== Sec24c (Protein transport protein Sec24C), Cricetulus griseus ==

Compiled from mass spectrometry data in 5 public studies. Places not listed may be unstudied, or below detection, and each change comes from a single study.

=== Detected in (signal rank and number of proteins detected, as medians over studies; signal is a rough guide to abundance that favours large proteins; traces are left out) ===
CHO-K1 cells [#840 of 4400 (3 studies, 540 to 1300)]
CHO-K1GS cells [#1200 of 4700 (1 study)]
CHO cells [#760 of 1100 (1 study)]

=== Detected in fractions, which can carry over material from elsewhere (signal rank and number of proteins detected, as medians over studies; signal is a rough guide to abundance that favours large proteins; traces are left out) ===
CHO cells, culture medium [#420 of 1400 (1 study)]